Title: accD, Acetyl-coenzyme A carboxylase carboxyl transferase subunit beta in Bacillus subtilis [C0SP93]

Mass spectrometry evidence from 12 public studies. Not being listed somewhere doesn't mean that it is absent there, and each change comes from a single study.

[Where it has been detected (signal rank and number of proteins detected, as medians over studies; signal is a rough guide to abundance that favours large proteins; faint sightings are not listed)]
- cultured cells: #340 of 1700 (8 studies, middle half 300 to 390)
- pellicle biofilm: #430 of 2500 (1 study)
- spores: #450 of 1500 (2 studies, 390 to 510)
- spores and germinating cells: #630 of 1500 (1 study)

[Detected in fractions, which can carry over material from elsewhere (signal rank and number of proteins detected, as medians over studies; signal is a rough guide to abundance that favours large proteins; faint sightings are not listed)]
- cultured cells, soluble fraction: #420 of 1700 (1 study)